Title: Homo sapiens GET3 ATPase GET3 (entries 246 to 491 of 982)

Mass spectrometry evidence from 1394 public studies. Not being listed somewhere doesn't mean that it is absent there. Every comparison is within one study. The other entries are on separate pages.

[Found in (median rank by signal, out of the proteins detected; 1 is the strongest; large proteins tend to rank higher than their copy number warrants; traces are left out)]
SK-MEL-147 cells — rank 1200 of 8000 (1 study)
white matter — rank 710 of 2600 (5 studies, 550 to 770)
cardiac organoids — rank 1000 of 5200 (2 studies, 660 to 1400)
Ewing sarcoma cells — rank 1200 of 7300 (1 study)
anterior lens capsule — rank 1000 of 5500 (1 study)
hepatic progenitor cells — rank 820 of 3400 (1 study)
OE33 cells — rank 950 of 4600 (2 studies, 720 to 1200)
epithelial cells — rank 760 of 2900 (1 study)
Huh7 cells — rank 1200 of 7000 (12 studies, middle half 1100 to 1700)
bone marrow reticulocytes — rank 590 of 1700 (1 study)
THP-1 cells (Homo sapiens with Semliki Forest virus) — rank 990 of 4900 (1 study)
neuroepithelial stem cells — rank 810 of 3200 (1 study)
DLD-1 cells — rank 920 of 4200 (8 studies, middle half 780 to 1300)
bone marrow stromal cells — rank 750 of 2800 (2 studies, 610 to 900)
SET-2 cells — rank 1100 of 5900 (1 study)
iPSC-derived retinal pigment epithelium — rank 1200 of 7600 (1 study)
MDA-MB-415 cells — rank 900 of 4000 (1 study)
imBMEP-A cells — rank 840 of 3500 (1 study)
MDA-MB-468 cells — rank 1100 of 5600 (5 studies, 870 to 2000)
iPSC-derived macrophages — rank 960 of 4500 (4 studies, 600 to 1300)
bone marrow — rank 890 of 3800 (2 studies, 790 to 990)
monocyte-derived mature dendritic cells (Homo sapiens with Human alphaherpesvirus 1) — rank 900 of 3900 (1 study)
bladder cancer cell lines — rank 1000 of 4900 (1 study)
DKFZ-BT40 cells — rank 1100 of 5600 (1 study)
U2OS cells — rank 1000 of 5000 (19 studies, middle half 870 to 1200)
hTERT RPE-1 cells — rank 1200 of 7100 (3 studies, 710 to 1300)
cortical organoids — rank 1000 of 4900 (4 studies, 440 to 1700)
brain organoids (Homo sapiens with Oropouche virus) — rank 1000 of 5200 (1 study)
KG-1a cells — rank 1100 of 6000 (1 study)
LNCaP cells — rank 1000 of 5000 (8 studies, middle half 640 to 1200)
HFFF-TERT fibroblasts (Homo sapiens with Vaccinia virus) — rank 1200 of 6900 (2 studies, 1200 to 1300)
HEK293A cells — rank 960 of 4400 (1 study)
prostate cancer cells — rank 1200 of 7100 (3 studies, 860 to 2500)
KARPAS-45 cells — rank 840 of 3400 (1 study)
transplanted colon organoids — rank 1000 of 4700 (1 study)
pancreatic duct-like organoids — rank 950 of 4200 (1 study)
UT-7 cells — rank 1100 of 5900 (1 study)
brainstem — rank 930 of 4000 (1 study)
B-ALL cells — rank 630 of 1800 (1 study)
memory T cells — rank 1100 of 5500 (1 study)
NBL-S cells — rank 920 of 3900 (1 study)
PL-21 cells — rank 1100 of 5700 (1 study)
SW480 cells — rank 1200 of 6700 (8 studies, middle half 1000 to 1700)
LS1034 cells — rank 1300 of 7900 (1 study)
prostate — rank 1000 of 4700 (2 studies, 790 to 1200)
glomeruli — rank 930 of 4000 (2 studies, 900 to 970)
brain microvascular endothelial cells — rank 1100 of 5300 (3 studies, 890 to 1200)
peripheral blood mononuclear cells — rank 1200 of 6100 (4 studies, 840 to 2000)
HT-1080 cells — rank 1100 of 5000 (5 studies, 880 to 1600)
A-498 cells — rank 1100 of 5300 (2 studies, 990 to 1200)
monocyte-derived mature dendritic cells — rank 920 of 3900 (1 study)
AGS cells — rank 1100 of 5300 (3 studies, 940 to 1100)
peripheral blood leukemia cells — rank 1100 of 5600 (3 studies, 990 to 1100)
ACH-3P cells — rank 760 of 2600 (1 study)
pelvis bone marrow — rank 1100 of 5500 (1 study)
kidney — rank 840 of 3200 (7 studies, 660 to 2300)
ovarian tumor — rank 1300 of 7300 (3 studies, 550 to 1500)
A549-hACE2 cells — rank 1200 of 6700 (1 study)
SU-DIPGXIII cells — rank 760 of 2600 (1 study)
hCMEC/D3 cells — rank 1100 of 5500 (2 studies, 680 to 1500)
GP2d cells — rank 1200 of 6200 (1 study)
pleura — rank 1100 of 5500 (1 study)
glomerulus — rank 810 of 2900 (2 studies, 740 to 880)
monocytes (Homo sapiens with Zika virus) — rank 810 of 2800 (1 study)
2102Ep cells — rank 860 of 3200 (1 study)
paraganglioma — rank 890 of 3500 (1 study)
kidney tubules — rank 1100 of 5000 (1 study)
pheochromocytoma cells — rank 910 of 3600 (1 study)
THP-1 macrophages — rank 1000 of 4800 (9 studies, middle half 1000 to 1200)
meninges — rank 800 of 2800 (2 studies, 610 to 990)
skeletal muscle organoids — rank 460 of 920 (1 study)
BeWo b30 cells — rank 960 of 4000 (1 study)
hematopoietic stem cells — rank 900 of 3500 (1 study)
Ewing sarcoma xenograft tumors (Homo sapiens with Mus musculus) — rank 1100 of 5600 (1 study)
peripheral blood AML blasts — rank 1100 of 5500 (1 study)
A549 cells — rank 1200 of 6300 (28 studies, middle half 820 to 1800)
left ventricle myocardium — rank 800 of 2700 (2 studies, 790 to 810)
HK-2 cells — rank 1000 of 4600 (2 studies, 600 to 1500)
PeTa cells — rank 930 of 3700 (1 study)
cerebral thrombus — rank 350 of 530 (1 study)
brown adipocytes — rank 850 of 3100 (1 study)
SCC-25 cells — rank 880 of 3300 (1 study)
JeKo-1 cells — rank 1100 of 5500 (1 study)
AML cells — rank 1200 of 5800 (4 studies, 890 to 1700)
SW480 and SW620 cells — rank 930 of 3700 (1 study)
colorectal adenoma — rank 1100 of 5200 (2 studies)
skin fibroblasts — rank 980 of 4100 (9 studies, middle half 900 to 1200)
HBLAK cells — rank 760 of 2400 (1 study)
A549-hACE2 cells (Homo sapiens with Severe acute respiratory syndrome coronavirus 2) — rank 1300 of 6700 (1 study)
high-grade glioma — rank 910 of 3500 (2 studies, 770 to 1000)
breast tumor — rank 990 of 4100 (7 studies, 520 to 1700)
dermis — rank 780 of 2500 (2 studies, 480 to 1100)
iPSC-derived cardioids — rank 1000 of 4600 (1 study)
thrombus — rank 650 of 1800 (2 studies, 570 to 730)
CD34+ hematopoietic stem/progenitor cells — rank 1300 of 7000 (1 study)
UPMM3 cells — rank 880 of 3200 (1 study)
gastric tumor tissue immune cells — rank 630 of 1600 (1 study)
RCC4 cells — rank 1200 of 6300 (1 study)
induced neurons — rank 1200 of 5900 (5 studies, 560 to 1800)
lung tumor — rank 1100 of 4700 (5 studies, 810 to 1700)
mural thrombus — rank 650 of 1700 (1 study)
pericytes — rank 1300 of 6500 (1 study)
ocular surface — rank 630 of 1600 (1 study)
embryonic stem cells — rank 1300 of 7100 (6 studies, 960 to 2800)
dermal microvascular endothelial cells — rank 1300 of 6700 (2 studies, 930 to 1600)
cardiac microtissue — rank 910 of 3300 (1 study)
H1792 cells — rank 850 of 2900 (1 study)
LM3 cells — rank 1100 of 5300 (1 study)
A431/CCKBR cells — rank 940 of 3500 (1 study)
iPSC-derived neurons — rank 1300 of 6800 (6 studies, 470 to 3900)
K562 cells — rank 1200 of 5800 (21 studies, middle half 910 to 1500)
adrenal medulla — rank 780 of 2400 (1 study)
aortic smooth muscle cells — rank 1100 of 5300 (1 study)
iPSC-derived cardiac cells — rank 1300 of 6800 (1 study)
KG-1 cells — rank 1200 of 6000 (1 study)
umbilical vein endothelial cells — rank 1000 of 4100 (6 studies, 650 to 1300)
SNU-475 cells — rank 510 of 1000 (1 study)
MO3.13 cells — rank 780 of 2400 (2 studies, 130 to 1400)
BT-549 cells — rank 1200 of 5900 (4 studies, 910 to 3300)
breast — rank 1000 of 4200 (4 studies, 870 to 2200)
ML-2 cells — rank 1200 of 5800 (1 study)
451Lu cells — rank 1000 of 4000 (1 study)
SCaBER cells — rank 1200 of 5400 (1 study)
dermal lymphatic endothelial cells — rank 1100 of 4600 (1 study)
AML blasts — rank 1200 of 5800 (2 studies, 1100 to 1400)
SKM-1 cells — rank 1200 of 6000 (1 study)
skull bone marrow — rank 1100 of 4300 (1 study)
N/TERT keratinocytes — rank 1100 of 4700 (1 study)
SD-1 cells — rank 1200 of 5700 (1 study)
HMC3 cells — rank 1400 of 8100 (2 studies, 570 to 2300)
pancreas — rank 1200 of 5400 (4 studies, 600 to 1400)
cervical squamous cell carcinoma cells — rank 1300 of 6300 (1 study)
ECRF24 cells — rank 930 of 3300 (1 study)
articular chondrocytes — rank 1400 of 7200 (1 study)
Mono-Mac-6 cells — rank 1300 of 6000 (1 study)
UPMD2 cells — rank 910 of 3200 (1 study)
oocytes — rank 710 of 1900 (1 study)
PEO1 cells — rank 1300 of 6300 (1 study)
CD8+ CAR-T cells — rank 1300 of 6400 (1 study)
HEK293 cells — rank 1200 of 5500 (51 studies, middle half 880 to 1500)
Huh7 cells (Homo sapiens with Zika virus) — rank 690 of 1800 (1 study)
gastric tumor stroma — rank 640 of 1500 (1 study)
olfactory bulb — rank 900 of 3000 (2 studies, 720 to 1100)
OVCAR-8 cells — rank 1300 of 6000 (3 studies, 810 to 2400)
NCH82 cells — rank 830 of 2600 (1 study)
spleen — rank 930 of 3200 (1 study)
medulla oblongata — rank 880 of 2900 (1 study)
double-positive cells — rank 1200 of 5800 (1 study)
U937 cells — rank 1200 of 5400 (6 studies, 710 to 2200)
hepatic stellate cells — rank 1300 of 6400 (1 study)
WM239A cells — rank 1400 of 7200 (1 study)
MM6 cells — rank 1300 of 5900 (1 study)
liver sinusoidal endothelial cells — rank 1400 of 6800 (1 study)
CD34+ bone marrow cells — rank 1100 of 4100 (1 study)
Panc-1 cells — rank 1300 of 5900 (7 studies, 920 to 2200)
maternal-fetal contact region — rank 580 of 1200 (1 study)
bronchial epithelial cells (Homo sapiens with Severe acute respiratory syndrome-related coronavirus) — rank 1200 of 5400 (1 study)
T24 cells — rank 1300 of 5700 (3 studies, 440 to 1800)
A549 cells (Homo sapiens with Influenza A virus) — rank 1400 of 7100 (4 studies, 1100 to 2400)
chronic lymphocytic leukemia cells — rank 1000 of 3800 (3 studies, 430 to 1100)
urinary bladder — rank 1100 of 4600 (1 study)
fibroblasts — rank 1300 of 5700 (6 studies, 630 to 1700)
A549 cells (Homo sapiens with Influenza B virus) — rank 1200 of 5300 (1 study)
Calu-3 cells (Homo sapiens with Severe acute respiratory syndrome coronavirus 2) — rank 1400 of 7400 (4 studies, 1200 to 2100)
MCF7-TR cells — rank 930 of 3100 (1 study)
intestinal organoid monolayers (Homo sapiens with microbial community) — rank 1300 of 6300 (1 study)
HCT116 cells — rank 1200 of 4900 (33 studies, middle half 950 to 1300)
UPMM2 cells — rank 910 of 3000 (1 study)
iPS cells — rank 970 of 3400 (5 studies, 380 to 1300)
mitral valve — rank 910 of 3000 (1 study)
BLM cells — rank 1500 of 7700 (1 study)
trophoblast stem cells — rank 1200 of 5200 (2 studies)
internal thoracic artery endothelial cells — rank 920 of 3000 (1 study)
WI-38 cells — rank 840 of 2500 (1 study)
MDA-MB-231 cells — rank 1100 of 4500 (37 studies, middle half 930 to 1400)
prostate cancer organoids — rank 1400 of 7100 (1 study)
nasal epithelium ALI culture — rank 1100 of 4300 (1 study)
RPE1 cells — rank 930 of 3000 (5 studies, 680 to 1200)
femoral artery — rank 1000 of 3600 (1 study)
tumor interstitial fluid — rank 800 of 2200 (1 study)
teratoma — rank 980 of 3400 (1 study)
Caki-2 cells — rank 960 of 3300 (1 study)
subcutaneous adipose tissue — rank 940 of 3100 (4 studies, 250 to 1500)
T cells — rank 1000 of 3700 (5 studies, 680 to 1500)
ES-2 cells — rank 1200 of 4800 (1 study)
Tig120 fibroblasts — rank 1000 of 3500 (1 study)
monocytes — rank 910 of 2900 (4 studies, 350 to 1300)
RPTEC/TERT1 cells — rank 980 of 3300 (2 studies, 960 to 1000)
synovial fibroblasts — rank 1100 of 4100 (2 studies, 1000 to 1100)
motor cortex — rank 940 of 3000 (1 study)
head and neck squamous cell carcinoma tumor — rank 1600 of 9200 (1 study)
DAOY cells — rank 1300 of 5900 (2 studies, 620 to 2000)
cytotrophoblast progenitor cells — rank 920 of 2900 (1 study)
nasal epithelium ALI culture (Homo sapiens with Severe acute respiratory syndrome coronavirus 2) — rank 1100 of 4300 (1 study)
OKF6/TERT1 cells — rank 1100 of 4100 (1 study)
UM-UC-3 cells — rank 1100 of 4100 (2 studies, 890 to 1300)
LS174T cells — rank 1200 of 4700 (2 studies, 980 to 1400)
H460 cells — rank 1200 of 4800 (2 studies, 550 to 1800)
heart left ventricle — rank 1100 of 4300 (4 studies, 480 to 1500)
H4 cells — rank 1200 of 5100 (1 study)
aortic valve — rank 1100 of 3800 (1 study)
thoracic aorta — rank 1400 of 6800 (1 study)
jejunal enteroids — rank 1400 of 6700 (1 study)
cultured breast cell line — rank 1400 of 6900 (1 study)
peripheral blood leukocytes — rank 1100 of 4100 (1 study)
ChiPS4 cells — rank 1100 of 3900 (1 study)
bronchial epithelial cells (Homo sapiens with Severe acute respiratory syndrome coronavirus 2) — rank 1300 of 5400 (1 study)
ACHN cells — rank 1000 of 3400 (1 study)
tonsil — rank 1000 of 3600 (2 studies, 810 to 1300)
iPSC-derived microglia — rank 960 of 3100 (3 studies, 460 to 1400)
neurons — rank 1300 of 5800 (1 study)
blood platelets — rank 880 of 2600 (4 studies, 410 to 1400)
craniopharyngioma — rank 1000 of 3600 (1 study)
HFFF-TERT fibroblasts (Homo sapiens with human cytomegalovirus) — rank 1300 of 5800 (1 study)
proximal tubular epithelial cells — rank 1400 of 6400 (1 study)
NCI-H929 cells — rank 1600 of 8500 (1 study)
H9 embryonic stem cells — rank 1200 of 4600 (1 study)
epidermis — rank 870 of 2400 (2 studies, 820 to 910)
kidney cortex — rank 980 of 3100 (3 studies, 210 to 2000)
right ventricle myocardium — rank 900 of 2600 (1 study)
RMG-1 cells — rank 880 of 2500 (1 study)
HaCaT cells — rank 1100 of 3900 (7 studies, 700 to 2200)
iPSC-derived podocytes — rank 1000 of 3400 (1 study)
SGBS preadipocytes — rank 900 of 2600 (1 study)
OCI-AML3 cells — rank 1200 of 4300 (3 studies, 1000 to 1500)
heart — rank 930 of 2800 (5 studies, 730 to 1500)
LUHMES cells — rank 1200 of 4700 (2 studies, 860 to 1600)
NCI-H838 cells — rank 1000 of 3100 (1 study)
786-O cells — rank 780 of 1900 (2 studies, 760 to 790)
LX-2 cells — rank 1500 of 7300 (2 studies, 1300 to 1800)
HEL92.1.7 cells — rank 1400 of 5800 (1 study)
THP-1 cells — rank 1200 of 4400 (17 studies, middle half 940 to 1400)
ovarian carcinoma — rank 1200 of 4400 (1 study)
MEL202 R625G-DEG cells — rank 1600 of 7900 (1 study)
Kasumi-1 cells — rank 1200 of 4500 (3 studies, 920 to 1800)
cardiac fibroblasts — rank 1000 of 3200 (2 studies, 980 to 1100)
SU.86.86 cells — rank 1600 of 7900 (1 study)
neutrophils — rank 1000 of 3100 (4 studies, 640 to 1300)
Calu-3 cells — rank 1600 of 7400 (2 studies, 1200 to 1900)
ARPE-19 cells — rank 1500 of 6600 (2 studies, 640 to 2300)
NCI-H1650 cells — rank 1100 of 3300 (1 study)
foreskin fibroblasts — rank 1000 of 3000 (3 studies, 960 to 2900)
granulosa cells — rank 1200 of 4000 (4 studies, 920 to 1400)
pancreatic stroma — rank 1300 of 5300 (1 study)
LN-229 cells — rank 810 of 2000 (2 studies, 390 to 1200)
DKFZ-BT66 cells — rank 1400 of 5700 (1 study)